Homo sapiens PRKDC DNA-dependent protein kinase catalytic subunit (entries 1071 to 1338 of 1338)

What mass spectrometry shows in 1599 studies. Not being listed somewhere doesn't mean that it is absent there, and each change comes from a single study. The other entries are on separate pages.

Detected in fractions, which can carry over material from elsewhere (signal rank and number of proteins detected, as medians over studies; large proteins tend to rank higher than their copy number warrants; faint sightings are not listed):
SK-N-AS cells, plasma membrane; #480 of 4400 (1 study)
H1703 cells, culture medium; #240 of 1100 (1 study)
UM-UC-3 cells, extracellular matrix; #190 of 650 (1 study)
KM12L4a cells, culture medium; #400 of 2700 (1 study)
HUVEC, extracellular matrix deposit; #320 of 1700 (1 study)
bronchial epithelial cells, mucus; #490 of 4000 (1 study)
HPDE cells, culture medium; #350 of 2000 (1 study)
lung, extracellular vesicles; #340 of 1800 (1 study)
COLO 205 cells, culture medium; #380 of 2200 (1 study)
HT-29 cells, culture medium; #370 of 2200 (1 study)
glioblastoma cells, culture medium; #390 of 2300 (1 study)
substantia nigra pars compacta, neuromelanin granules; #280 of 1200 (1 study)
Jurkat cells, SMA-resistant membranes; #320 of 1500 (1 study)
SH-SY5Y cells, extracellular neuromelanin-like granules; #360 of 1900 (1 study)
16HBE14o- cells, extracellular vesicles; #240 of 830 (1 study)
iPSC-derived motor neurons, synaptosomes; #490 of 3300 (1 study)
T24 cells, extracellular matrix; #260 of 880 (1 study)
glomerulus, cellular fraction; #420 of 2300 (1 study)
fibroblasts, culture medium; #370 of 1700 (1 study)
HEK293T cells, gel filtration complex fractions; #350 of 1500 (1 study)
A549 cells, early endosomes (Homo sapiens with Influenza A virus); #770 of 7400 (1 study)
coronary artery endothelial cells, nucleus; #320 of 1200 (1 study)
iPSC-derived astrocytes, extracellular vesicles (Homo sapiens with JC polyomavirus); #560 of 3600 (1 study)
myeloma plasma cells, cell surface; #420 of 2000 (1 study)
neutrophils, cytosol; #370 of 1500 (1 study)
IMR-90 cells, lysosomes; #340 of 1300 (1 study)
pancreatic cancer cells, culture medium; #350 of 1300 (1 study)
skin, cellular extract; #380 of 1500 (1 study)
nasal epithelial cells, mucus; #630 of 4000 (1 study)
skin, amyloid fibril extract; #430 of 1900 (1 study)
PLB-985 cells, extracellular vesicles; #400 of 1400 (1 study)
hippocampus, lysis buffer extract; #700 of 4300 (1 study)
PANC-1 cells, culture medium; #430 of 1600 (1 study)
KU812 cells, RNA-binding proteome; #420 of 1400 (1 study)
spinal cord, synaptoneurosomes; #830 of 5500 (1 study)
A549 cells, culture medium; #420 of 1400 (1 study)
Caco-2 cells, culture medium; #520 of 2200 (1 study)
MHCCLM3 cells, extracellular vesicles; #440 of 1500 (1 study)
3D bone model, culture medium; #550 of 2300 (1 study)
16HBE14o- cells, microvesicles (Homo sapiens with Mycobacteroides abscessus); #800 of 4500 (1 study)
liver, microsomes; #750 of 3800 (1 study)
A549 cells, late endosomes (Homo sapiens with Influenza A virus); #1000 of 7200 (1 study)
ASC52telo cells, extracellular vesicles; #770 of 3700 (1 study)
pancreatic stellate cells, culture medium; #590 of 2100 (1 study)
appendix, lysosome-enriched fraction; #620 of 2100 (1 study)
MDA-MB-468 cells, culture medium; #660 of 2400 (1 study)
AC16 cells, extracellular vesicles; #600 of 2000 (1 study)
SH-SY5Y cells, plasma membrane; #910 of 4600 (1 study)
HEK293 cells, culture medium; #680 of 2500 (1 study)
NB-EBC1 cells, plasma membrane; #960 of 5000 (1 study)
SK-N-BE(2)-C cells, plasma membrane; #980 of 4900 (1 study)
HEK293F cells, microsomes; #850 of 3500 (1 study)
rhabdomyosarcoma cells, membranes; #830 of 3300 (1 study)
U2OS cells, mitochondria-enriched membranes; #900 of 3900 (1 study)
HAP1 cells, mitochondria; #760 of 2700 (1 study)
HEK293F cells, cytosol; #780 of 2900 (1 study)
vascular smooth muscle cells, extracellular vesicles; #930 of 3900 (1 study)
N/TERT keratinocytes, cell surface; #820 of 2800 (1 study)
NBL-S cells, plasma membrane; #1100 of 4800 (1 study)
BEAS-2B cells, cytoplasm; #1000 of 3800 (1 study)
neuroblastoma xenograft, plasma membrane; #1100 of 4300 (1 study)
NLF cells, plasma membrane; #1200 of 4300 (1 study)
IMR-5 cells, plasma membrane; #1300 of 4500 (1 study)
engineered vascular tissue, soluble extract; #2300 of 8100 (1 study)

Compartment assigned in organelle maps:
nucleus; U2OS cells, NCI-H1568 cells, NCI-H1975 cells, NCI-H2009 cells, NCI-H727 cells, MRC-5 cells, fibroblasts, liver, HEK293 cells, SGBS adipocytes, SGBS preadipocytes, THP-1 cells, CFBE41o- cells

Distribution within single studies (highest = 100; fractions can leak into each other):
hCMEC/D3 cells crude membranes 100, hCMEC/D3 cells plasma membrane 73, HBMEC/ciB cells crude membranes 47, HBMEC/ciB cells plasma membrane 30
BEL-1 cells cell surface 100, BV-173 cells cell surface 92, TOM-1 cells cell surface 88, RS4;11 cells cell surface 87, down to KOPN-8 cells cell surface 46
KG-1 cells 100, MOLM-13 cells 84, RS4;11 cells 81, HEL92.1.7 cells 77, down to SD-1 cells 34
RPMI-7951 cells 100, A375 cells 94, SK-MEL-1 cells 79, SH-4 cells 77, down to SK-MEL-3 cells 48
induced pluripotent stem cells 100, HUVEC 29, iPSC-derived endothelial cells 28
fractions of trophectoderm stem cells: nanovesicles 100, whole 66, extracellular vesicles 1
stromal vascular fraction 100, white adipose tissue 52, adipocytes 38
SNU-182 cells 100, Hep3B cells 71, Huh7 cells 62, HuH-1 cells 59, down to SNU-387 cells 33
SNU-182 cells 100, PH5CM-LTb1 cells 77, PH5CH-LTm cells 71, Hep3B cells 71, down to SNU-387 cells 33
NCI-H23 cells culture medium 100, NCI-H1437 cells culture medium 58, NCI-H1975 cells culture medium 48
PANC-1 and stellate cell co-culture 100, PANC-1 cells 90, pancreatic stellate cells 6
PANC-1 cells 100, PANC-1 and stellate cell co-culture 86, pancreatic stellate cells 15
gastric tumor tissue 100, gastric tumor tissue immune cells 68, gastric tumor stroma 44
fractions of neural stem cells: nucleus 100, whole 46, cytosol 33
BT-549 cells 100, MCF10A cells 77, MDA-MB-231 cells 39
fractions of HEK293T cells: whole 100, microsomes 99, REEP5-positive ER membrane vesicles 53
fractions of MDA-MB-231 cells: small extracellular vesicles 100, blebbisomes 21, large extracellular vesicles 15, motile vesicles 13

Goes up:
22Rv1 prostate cancer cells vs benign RWPE-1 cells, both in MEM [human 22Rv1 prostate cancer cells vs human RWPE-1 benign prostate epithelial cells]: 1.7x (n=3)
50 µM morphine (24 h) vs untreated [extracellular vesicles released by primary human brain microvascular endothelial cells grown in culture]: 2.1x (n=3)
triple-negative breast tumor vs matched adjacent non-tumor tissue [surgically resected breast tissue from patients with triple-negative breast cancer]: 2.1x (n=9)
development group (neonates and infants) vs children and adults [brain microvessels isolated from post-mortem human cortex]: 1.7x (n=10)
colon tumour vs non-tumour mucosa [extracellular vesicles isolated from the interstitium of human colon tissue]: 2x (n=10)
primary colorectal cancer tumour vs normal colon tissue [formalin-fixed paraffin-embedded tissue from colorectal cancer patients]: 1.6x (n=16)
colorectal adenocarcinoma vs matched benign colonic mucosa [colorectal adenocarcinoma tissue of colorectal cancer patients vs colonic mucosa of colorectal cancer patients]: 2x (n=15)
invasive carcinoma vs FOXJ1-negative epithelium [laser-microdissected epithelial cells from human fallopian tube lesions and high-grade serous carcinoma]: 1.6x (n=6)
MG132 vs DMSO in cysteine-free medium [human HEK293T cells]: 1.6x (n=4)
PNPLA3-I148M vs wild-type PNPLA3 [human Hep3B hepatoma cells with endogenous PNPLA3 (HiBiT-tagged)]: 1.6x (n=8)
PNPLA3-I148M vs wild-type PNPLA3, both treated with oleic acid for 16 h [human Hep3B hepatoma cells with endogenous PNPLA3 (HiBiT-tagged)]: 1.6x (n=8)
vaccinia virus infection (18 h) vs mock [human HFFF-TERT fibroblasts, cell-surface glycoprotein enrichment]: 1.7x (n=2)
iPSC 201B7 vs parental dermal fibroblasts [human induced pluripotent stem cells 201B7 vs human dermal fibroblasts HDF1388 in culture]: 2.2x (n=3)
aneurysm tissue without thrombus vs control aorta [infrarenal abdominal aorta tissue from human adults]: 3.8x (n=5)
JC polyomavirus infection (day 7) vs mock infection [small extracellular vesicles from the supernatant of human iPSC-derived astrocytes]: 11x (n=3)
JC polyomavirus infection (day 14) vs mock infection [small extracellular vesicles from the supernatant of human iPSC-derived astrocytes]: 17x (n=4)
JC polyomavirus infection (day 21) vs mock infection [small extracellular vesicles from the supernatant of human iPSC-derived astrocytes]: 27x (n=4)
JC polyomavirus infection (day 28) vs mock infection [small extracellular vesicles from the supernatant of human iPSC-derived astrocytes]: 17x (n=4)
day 7 of neuronal differentiation vs undifferentiated iPSCs [human KOLF2.1J iPSCs differentiated into neurons in culture]: 1.6x (n=5)
hepatocellular carcinoma tumor vs adjacent non-tumor tissue [liver tissue from patients with hepatocellular carcinoma]: 2.6x (n=124)
lymphocyte-rich hepatocellular carcinoma vs adjacent normal tissue [formalin-fixed paraffin-embedded liver tissue from patients with hepatocellular carcinoma]: 2.1x (n=13)
large cell neuroendocrine carcinoma vs adenocarcinoma [early-stage non-small cell lung cancer tumours]: 1.4x (n=10)
long-term estrogen deprivation vs parental regular medium [human MCF7 breast cancer cells]: 1.8x (n=3)
pancreatoblastoma vs normal [formalin-fixed paraffin-embedded pancreas tissue from people]: 2x (n=9)
long-term zinc treatment vs untreated [human PC-3 prostate cancer cells]: 2.7x (n=3)
day 18 vs day 0 of neuronal induction, 3D culture [human ReNcell neural stem cells differentiated into neurons]: 1.3x (n=2)
retinoic acid in 10% FBS for 6 days vs undifferentiated [human SH-SY5Y neuroblastoma cells]: 2x (n=3)
2 days after wounding vs 1 day after wounding [full-thickness skin biopsies from leg wounds of healthy older adults]: 1.4x (n=14)
7 days after wounding vs 1 day after wounding [full-thickness skin biopsies from leg wounds of healthy older adults]: 1.4x (n=14)
leiomyosarcoma vs undifferentiated pleomorphic sarcoma [formalin-fixed paraffin-embedded soft tissue sarcoma tumours from patients]: 1.6x (n=10)
synovial sarcoma vs undifferentiated pleomorphic sarcoma [formalin-fixed paraffin-embedded soft tissue sarcoma tumours from patients]: 1.9x (n=8)
MVA infection (12 h) vs mock-infected (12 h) [PMA-differentiated human THP-1 macrophages]: 1.3x (n=2)
TNF plus Smac mimetic plus IDN-6556 (3 h) vs untreated [culture supernatant of human U937 cells]: 2x (n=4)
IDN-6556 added to TNF plus Smac mimetic (3 h) [culture supernatant of human U937 cells]: 1.8x (n=4)
TNF plus Smac mimetic plus IDN-6556 (7 h) vs untreated [culture supernatant of human U937 cells]: 2.4x (n=4)

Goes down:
EBV infection (2 days) vs uninfected [primary B cells isolated from human peripheral blood and cultured]: 1.4x (n=3)
EBV infection (4 days) vs uninfected [primary B cells isolated from human peripheral blood and cultured]: 1.3x (n=3)
EBV infection (7 days) vs uninfected [primary B cells isolated from human peripheral blood and cultured]: 1.4x (n=3)
EBV infection (14 days) vs uninfected [primary B cells isolated from human peripheral blood and cultured]: 1.4x (n=3)
EBV infection (28 days) vs uninfected [primary B cells isolated from human peripheral blood and cultured]: 1.5x (n=3)
24 h after induction vs uninduced, both DMSO vehicle [chromatin fraction of human BLaER1 cells]: 1.7x (n=3)
48 h after BCR stimulation vs before stimulation [primary chronic lymphocytic leukemia B cells from peripheral blood of patients, cultured ex vivo]: 3x (n=6)
Plasmax vs DMEM culture medium [human CRL-1620 brain cancer cells]: 1.7x (n=3)
Barrett's esophagus vs normal esophagus [esophageal biopsies from humans]: 1.7x (n=5)
Alzheimer's disease (Braak 4-6) vs non-demented controls (Braak 0-3) [frontal cortex tissue homogenates from human donors]: 1.9x (n=30)
cerebral amyloid angiopathy vs non-demented controls (Braak 0-3) [frontal cortex tissue homogenates from human donors]: 2.1x (n=5)
USP18 knockout vs wild type, both treated with IFN [human HAP1 cells]: 1.6x (n=3)
IFNα2a vs untreated, in USP18 knockout [human HAP1 cells]: 1.8x (n=3)
BRG1 knockout after 8 months vs early time point [human HCT116 colorectal cancer cells]: 1.3x (n=2)
LYSET knockout vs wild type [lysosomes purified from human HEK293T cells]: 2.3x (n=3)
day 12 of HC3X differentiation vs day 0 undifferentiated [human induced pluripotent stem cells undergoing hepatogenic differentiation]: 1.7x (n=4)
day 20 of HC3X differentiation vs day 0 undifferentiated [human induced pluripotent stem cells undergoing hepatogenic differentiation]: 1.8x (n=4)
ionizing radiation-induced senescence vs proliferating cells [human hTERT RPE-1 retinal pigment epithelial cells]: 1.9x (n=4)
poliovirus (3 h) vs mock [polysomes isolated from human Huh7 cells]: 1.7x (n=3)
poliovirus (4 h) vs mock [polysomes isolated from human Huh7 cells]: 5.6x (n=3)
DMAG-17 (3 days) vs untreated [proliferative early-passage human IMR90 lung fibroblasts]: 1.7x (n=3)
induced hepatocytes vs iPSCs, both control [induced hepatocytes differentiated from human iPSCs in culture vs human induced pluripotent stem cells]: 1.6x (n=5)
day 40 neurons vs undifferentiated iPSCs [human iPSC-derived NGN2-induced glial-free excitatory neurons (igNeurons) differentiated from iPSCs]: 3.3x (n=3)
iPSC-derived endothelial cells (day 21) vs undifferentiated iPSCs [human iPSC-derived endothelial cells vs human induced pluripotent stem cells]: 2.8x (n=3)
day 17 of differentiation vs day 0 [human induced pluripotent stem cells differentiated into keratinocytes in culture]: 1.7x (n=5)
HSV-1 (MOI 0.1, 5 days) vs mock infection [human iPSC-derived (KOLF2.1J) neurons differentiated for 21 days]: 1.8x (n=3)
HSV-1 (MOI 1, 5 days) vs mock infection [human iPSC-derived (KOLF2.1J) neurons differentiated for 21 days]: 1.6x (n=3)
apical-out suspension culture vs Matrigel culture, both in differentiation medium for 6 days [human jejunal enteroids derived from adult stem cells]: 1.6x (n=4)
MYLIP knockdown vs non-targeting control [lysosomes isolated by Lyso-IP from human K562 CRISPRi cells (total lysosomal extract)]: 1.4x (n=3)
ATP6V1E1 knockdown vs non-targeting control [lysosomes isolated by Lyso-IP from human K562 CRISPRi cells (total lysosomal extract)]: 1.7x (n=3)
M1 macrophages vs monocytes [monocyte-derived myeloid cells from healthy human blood donors vs monocytes from healthy human blood donors]: 2.2x (n=3)
M2 macrophages vs monocytes [monocyte-derived myeloid cells from healthy human blood donors vs monocytes from healthy human blood donors]: 2x (n=3)
MDA-MB-231 triple-negative breast cancer cells vs non-tumorigenic MCF-10A cells [human MDA-MB-231 breast cancer cells vs human MCF-10A breast epithelial cells]: 1.9x (n=9)
formalin-fixed paraffin-embedded vs fresh frozen preservation [WHO grade I meningioma tumour tissue from patients]: 3.1x (n=8)
100 nM crenolanib vs DMSO control [extracellular vesicles secreted by human MOLM-14 acute myeloid leukemia cells]: 1.6x (n=3)
10 nM crenolanib plus 50 nM HPI-1 vs DMSO control [extracellular vesicles secreted by human MOLM-14 acute myeloid leukemia cells]: 1.6x (n=3)
interferon gamma (M1 polarisation) vs M-CSF-only control [surface proteins of human monocyte-derived macrophages differentiated in culture from CD14+ blood monocytes]: 1.9x (n=2)
HSV-2 infection (8 h) vs mock infection [monocyte-derived mature dendritic cells generated in culture from human blood]: 12x (n=3)
baicalein vs control, both stimulated with TGF-β1 [human MRC-5 lung fibroblast cells]: 1.6x (n=3)
PC3 prostate cancer cells vs benign RWPE-1 cells, both in MEM [human PC3 prostate cancer cells vs human RWPE-1 benign prostate epithelial cells]: 2.6x (n=3)
ST8Sia2 siRNA silencing vs transfection reagent alone, both infected with T. cruzi [human SH-SY5Y neuroblastoma cells infected with Trypanosoma cruzi]: 1.9x (n=3)
osteoblastic vs osteolytic prostate cancer bone metastasis [decalcified lumbar vertebral cancellous bone from human cadavers]: 1.4x (n=14)
etoposide-resistant WERI-ETOR vs parental WERI-RB1 [human WERI-RB1 retinoblastoma cells]: 1.6x (n=5)

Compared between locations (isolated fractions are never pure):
embryonal carcinoma cells vs foreskin fibroblasts [Homo sapiens]: 1.5x higher (n=3)
primary adipocytes vs stromal vascular fraction [Homo sapiens]: 2.6x lower (n=7)
immune-enriched vs tumor-enriched cellular neighborhood [archival FFPE triple-negative breast cancer tissue, laser-microdissected cellular neighborhoods]: 1.7x lower (n=4)
nucleus vs cytosol, resting cells [Homo sapiens CD4+ T cells]: 3.7x higher (n=3)
CD8+ T cells vs B cells [Homo sapiens]: 1.5x lower (n=4)
isolated cerebral vessels vs bulk cortical tissue [cortical brain tissue of healthy adult humans]: 2.3x higher (n=4)
nucleus vs cytoplasm in mock-infected cells [Homo sapiens cultured cells]: 3.6x higher (n=4)
exomeres vs extracellular vesicle pellet, 2D culture [conditioned medium of human DiFi colorectal cancer cells]: 56x lower (n=3)
supermeres vs extracellular vesicle pellet, 2D culture [conditioned medium of human DiFi colorectal cancer cells]: quantified only in EV pellet 2D (n=3)
exomeres vs extracellular vesicle pellet, 3D culture [conditioned medium of human DiFi colorectal cancer cells]: 34x lower (n=3)
supermeres vs extracellular vesicle pellet, 3D culture [conditioned medium of human DiFi colorectal cancer cells]: quantified only in EV pellet 3D (n=3)
embryonic stem cells vs foreskin fibroblasts [Homo sapiens]: 1.7x higher (n=3)
epithelium overlying fibroblastic foci vs IPF alveoli [laser-capture microdissected formalin-fixed lung tissue from humans]: 2.1x higher (n=11)
foreskin fibroblasts vs H9 embryonic stem cells [Homo sapiens]: 1.4x lower (n=3)
nuclear vs cytoplasmic fraction, mock-infected [Homo sapiens foreskin fibroblasts]: 3.8x lower (n=3)
tumor cell regions vs cancer-associated fibroblast regions [Homo sapiens]: 2.3x higher (n=3)
plasma membrane vs crude membrane in HBMEC/ciB cells [Homo sapiens HBMEC/ciB cells]: 1.5x lower (n=3)
HBMEC/ciB vs hCMEC/D3 plasma membrane [Homo sapiens plasma membrane]: 2.4x lower (n=3)
nuclear fraction vs cytoplasmic fraction [Homo sapiens HEK293F cells]: 3x higher (n=4)
HUVECs vs iPSCs [Homo sapiens]: 2.8x lower (n=3)
neurites vs somata, wild-type ZNF804A [Homo sapiens iPSC-derived cortical neurons]: 2.5x lower (n=5)
KURAMOCHI vs OVSAHO cells [Homo sapiens]: 1.7x higher (n=6)
CD44-negative GLAST-negative oligodendrocyte-like cells vs CD44-positive GLAST-positive astrocyte-like cells [sorted cells of the IDH1-mutant astrocytoma-derived line LGG275 after growth factor withdrawal]: 1.5x higher (n=3)
liver sinusoidal endothelial cells vs hepatocytes [Homo sapiens]: 1.7x higher (n=3)
MoVes vs small EVs [extracellular vesicles from human MDA-MB-231 breast cancer cells]: 7.2x lower (n=3)
nucleus vs whole cell input [human neural stem cells]: 2.1x higher (n=4)
nucleus vs cytosol [human neural stem cells]: 2.9x higher (n=4)
stroma vs tumor epithelium [Homo sapiens]: 2.5x lower (n=15)
PC3 vs 22RV1 cells, both vehicle controls in full medium [Homo sapiens]: 2.1x higher (n=2)
SCC-25 cells vs HSC-6 cells [Homo sapiens]: 2.4x lower (n=3)
tumor cell compartment vs stroma compartment, primary tumor [Homo sapiens]: 13x higher (n=12)
small extracellular vesicles vs cell lysate [human SW480 colorectal cancer cells]: 17x lower (n=3)
large extracellular vesicles vs cell lysate [human SW480 colorectal cancer cells]: 14x lower (n=3)
small membrane-bound remnants vs cell lysate [human SW480 colorectal cancer cells]: 2.7x lower (n=3)
small extracellular vesicles vs cell lysate [human SW620 colorectal cancer cells]: 16x lower (n=3)
large extracellular vesicles vs cell lysate [human SW620 colorectal cancer cells]: 24x lower (n=3)
small membrane-bound remnants vs cell lysate [human SW620 colorectal cancer cells]: 10x lower (n=3)
extracellular vesicles vs whole cell lysate [Homo sapiens trophectoderm stem cells]: 40x lower (n=6)
whole adipose tissue vs stromal vascular fraction [Homo sapiens]: 1.9x lower (n=7)

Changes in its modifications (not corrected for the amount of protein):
K163 acetylation (P78527): KANSL2 knockout vs wild type [human JJN3 multiple myeloma cells]: 1.4x lower (n=4)
K1985 ubiquitylation (diGly) (P78527): FT385 (USP30 inhibitor) vs no inhibitor, both with antimycin A/oligomycin A [human SH-SY5Y neuroblastoma cells]: 11x higher (n=2)
K2366 acetylation (P78527): HDAC3 knockout with catalytically inactive HDAC3 vs wild type [human HAP1 cells]: 1.4x higher (n=3)
K2908 acetylation (P78527): MS-275 (3 µM, 24 h) vs untreated [human HAP1 cells]: 1.5x higher (n=3)
K2908 acetylation (P78527): HDAC3 knockout with catalytically inactive HDAC3 vs wild type [human HAP1 cells]: 1.6x higher (n=3)
K2970 acetylation (P78527): HDAC3 knockout with catalytically inactive HDAC3 vs wild type [human HAP1 cells]: 1.3x higher (n=3)
K4043 acetylation (P78527): HDAC3 knockout with catalytically inactive HDAC3 vs wild type [human HAP1 cells]: 1.5x higher (n=3)
K4050 acetylation (P78527): HDAC3 knockout with catalytically inactive HDAC3 vs wild type [human HAP1 cells]: 1.5x higher (n=3)
K700 acetylation (P78527): HDAC3 knockout with catalytically inactive HDAC3 vs wild type [human HAP1 cells]: 1.4x higher (n=3)
S1790 phosphorylation (P78527): 10% serum (10 min) vs untreated [human cardiac myocytes (HCM) in culture]: 2.8x lower (n=4)
S2612 phosphorylation (P78527): FGF7 (8 min) vs untreated [human BT20 breast cancer cells]: 4.9x higher (n=2)
S2612 phosphorylation (P78527): DYRK1B-SFB overexpression (doxycycline, 36 h) vs DYRK1B control line [human RPE1 epithelial cells]: 2x higher (n=2)
S2612 phosphorylation (P78527): DYRK1A(WT)-SFB overexpression vs parental [human RPE-1 retinal pigment epithelial cells]: 1.7x lower (n=4)
S2612 phosphorylation (P78527): SCF (8 min) vs untreated [human skin-derived mast cells cultured from skin]: 1.9x lower (n=3)
S2612 phosphorylation (P78527): SCF (8 min) vs untreated [human skin-derived mast cells cultured from foreskin tissue]: 1.9x lower (n=3)
S2612 phosphorylation (P78527): hypoxia and glucose deprivation vs normoxia and glucose-replete [human T24 bladder cancer cells]: 3.4x lower (n=3)
S2612 phosphorylation (P78527): ionizing irradiation vs untreated, urea lysis [human U2OS osteosarcoma cells]: 2.8x higher (n=3)
S2612 phosphorylation (P78527): ionizing irradiation vs untreated, RNA-Bee lysis [human U2OS osteosarcoma cells]: 5.4x higher (n=3)
S2624 phosphorylation (P78527): MRTX1257 (24 h) vs DMSO [human MIA PaCa-2 pancreatic cancer cells]: 3.9x higher (n=4)
S2624 phosphorylation (P78527): okadaic acid vs untreated [human retinal pigment epithelial cells]: 1.4x higher (n=3)
S2624 phosphorylation (P78527): DYRK1A(WT)-SFB overexpression vs parental [human RPE-1 retinal pigment epithelial cells]: 1.9x lower (n=4)
S2695 phosphorylation (P78527): 30 min anti-IgM stimulation vs unstimulated, both with DMSO solvent [human BL-2 Burkitt lymphoma cells]: 2x higher (n=2)
S2789 phosphorylation (P78527): copanlisib plus subasumstat (24 h) vs vehicle control (24 h) [human pancreatic ductal adenocarcinoma cells]: 1.6x higher (n=3)
S3018 phosphorylation (P78527): 10% serum (10 min) vs untreated [human ML-1 cells]: 13x lower (n=4)
S3018 phosphorylation (P78527): DYRK1A(WT)-SFB overexpression vs parental [human RPE-1 retinal pigment epithelial cells]: 2.6x lower (n=4)
S3021 phosphorylation (P78527): MRTX1257 (24 h) vs DMSO [human MIA PaCa-2 pancreatic cancer cells]: 1.7x higher (n=4)
S3205 phosphorylation (P78527): SARS-CoV-2 infection (24 h) vs mock [human A549-ACE2 cells]: 1.9x higher (n=3)
S3205 phosphorylation (P78527): ionizing irradiation vs not irradiated, scrambled shRNA [human ACHN kidney cancer cells with scrambled shRNA]: 5.4x higher (n=4)
S3205 phosphorylation (P78527): 10% serum (10 min) vs untreated [human cardiac myocytes (HCM) in culture]: 2.9x higher (n=4)
S3205 phosphorylation (P78527): MRTX1257 (24 h) vs DMSO [human MIA PaCa-2 pancreatic cancer cells]: 1.6x higher (n=4)
S3205 phosphorylation (P78527): DYRK1B-SFB overexpression (doxycycline, 36 h) vs DYRK1B control line [human RPE1 epithelial cells]: 2.6x higher (n=2)
S3205 phosphorylation (P78527): LB-100 (4 µM, 12 h) vs untreated [human SW-480 colorectal adenocarcinoma cells]: 1.7x higher (n=4)
S3205 phosphorylation (P78527): 10 µM L41 (72 h) vs untreated [human U251 glioblastoma cells]: 1.6x higher (n=4)
S3205 phosphorylation (P78527): ionizing irradiation vs untreated, urea lysis [human U2OS osteosarcoma cells]: 14x higher (n=3)
S3205 phosphorylation (P78527): ionizing irradiation vs untreated, RNA-Bee lysis [human U2OS osteosarcoma cells]: 14x higher (n=3)
S3290 phosphorylation (P78527): 10% serum (10 min) vs untreated [human ML-1 cells]: 14x lower (n=4)
S3366 phosphorylation (P78527): DYRK1B-SFB overexpression (doxycycline, 36 h) vs DYRK1B control line [human RPE1 epithelial cells]: 2.3x lower (n=2)
S3367 phosphorylation (P78527): DYRK1B-SFB overexpression (doxycycline, 36 h) vs DYRK1B control line [human RPE1 epithelial cells]: 1.5x higher (n=2)
S3432 phosphorylation (P78527): additional 10% serum (10 min) vs untreated [human SU-DHL-4 cells]: 23x higher (n=4)
S3821 phosphorylation (P78527): 10% serum (10 min) vs untreated [human HepG2 cells]: 81x lower (n=4)
S4026 phosphorylation (P78527): MRTX1257 (24 h) vs DMSO [human MIA PaCa-2 pancreatic cancer cells]: 1.4x higher (n=4)
S4026 phosphorylation (P78527): kinase-dead DYRK1A(K188R)-SFB vs wild-type DYRK1A-SFB overexpression [human RPE-1 retinal pigment epithelial cells]: 1.5x lower (n=4)
S4026 phosphorylation (P78527): 4 days vs 0 min of differentiation [human pluripotent stem cells differentiating into cerebral organoids]: 1.4x higher (n=4)
S4026 phosphorylation (P78527): 8 days vs 0 min of differentiation [human pluripotent stem cells differentiating into cerebral organoids]: 1.5x higher (n=4)
S4026 phosphorylation (P78527): hypoxia and glucose deprivation vs normoxia and glucose-replete [human T24 bladder cancer cells]: 2.1x higher (n=3)
S503 phosphorylation (P78527): copanlisib (24 h) vs vehicle control (24 h) [human pancreatic ductal adenocarcinoma cells]: 1.9x higher (n=3)
S503 phosphorylation (P78527): copanlisib plus subasumstat (24 h) vs vehicle control (24 h) [human pancreatic ductal adenocarcinoma cells]: 2x higher (n=3)
S511 phosphorylation (P78527): MRTX1257 (24 h) vs DMSO [human MIA PaCa-2 pancreatic cancer cells]: 3x higher (n=4)
S687 phosphorylation (P78527): vvDD-IL2 vaccinia virus infection vs mock [human PANC-1 pancreatic carcinoma cells]: 1.4x lower (n=4)
S694 phosphorylation (P78527): copanlisib plus subasumstat (24 h) vs vehicle control (24 h) [human pancreatic ductal adenocarcinoma cells]: 2.1x higher (n=3)
S842 phosphorylation (P78527): 10% serum (10 min) vs untreated [human ML-1 cells]: 3.2x lower (n=4)
S893 phosphorylation (P78527): glucagon vs vehicle [human hepatocellular carcinoma cells, phosphopeptide-enriched]: 6.2x higher (n=4)
S893 phosphorylation (P78527): copanlisib plus subasumstat (24 h) vs vehicle control (24 h) [human pancreatic ductal adenocarcinoma cells]: 1.7x higher (n=3)
S893 phosphorylation (P78527): 8 days vs 0 min of differentiation [human pluripotent stem cells differentiating into cerebral organoids]: 1.4x higher (n=4)
T2603 phosphorylation (P78527): 30 min anti-IgM stimulation vs unstimulated, both with DMSO solvent [human BL-2 Burkitt lymphoma cells]: 1.5x higher (n=2)
T2609 phosphorylation (P78527): USP7 inhibitor (2 h) vs untreated [human retinal pigment epithelial cells]: 1.5x higher (n=3)
T2609 phosphorylation (P78527): okadaic acid vs untreated [human retinal pigment epithelial cells]: 2.2x higher (n=3)
T2609 phosphorylation (P78527): kinase-dead DYRK1A(K188R)-SFB vs wild-type DYRK1A-SFB overexpression [human RPE-1 retinal pigment epithelial cells]: 1.6x lower (n=4)
T2609 phosphorylation (P78527): LB-100 (4 µM, 12 h) vs untreated [human SW-480 colorectal adenocarcinoma cells]: 1.7x higher (n=4)
T2638 phosphorylation (P78527): FGF4 (1 h) vs untreated [human MCF-7 breast cancer cells]: 2.5x higher (n=3)
T2638 phosphorylation (P78527): okadaic acid vs untreated [human retinal pigment epithelial cells]: 1.4x higher (n=3)
T2638 phosphorylation (P78527): kinase-dead DYRK1A(K188R)-SFB vs wild-type DYRK1A-SFB overexpression [human RPE-1 retinal pigment epithelial cells]: 1.5x lower (n=4)
T2638 phosphorylation (P78527): hypoxia and glucose deprivation vs normoxia and glucose-replete [human T24 bladder cancer cells]: 2.8x lower (n=3)
T2638 phosphorylation (P78527): TNF (3 h) vs DMSO vehicle [human U937 cells (control clones)]: 3x higher (n=7)
T2645 phosphorylation (P78527): copanlisib (24 h) vs vehicle control (24 h) [human pancreatic ductal adenocarcinoma cells]: 2.5x lower (n=3)
T2645 phosphorylation (P78527): copanlisib plus subasumstat (24 h) vs vehicle control (24 h) [human pancreatic ductal adenocarcinoma cells]: 2.3x lower (n=3)
T2647 phosphorylation (P78527): FGF4 (1 h) vs untreated [human MCF-7 breast cancer cells]: 2.8x higher (n=3)
T2647 phosphorylation (P78527): copanlisib plus subasumstat (24 h) vs vehicle control (24 h) [human pancreatic ductal adenocarcinoma cells]: 2.2x lower (n=3)
T2647 phosphorylation (P78527): LB-100 (4 µM, 12 h) vs untreated [human SW-480 colorectal adenocarcinoma cells]: 1.7x higher (n=4)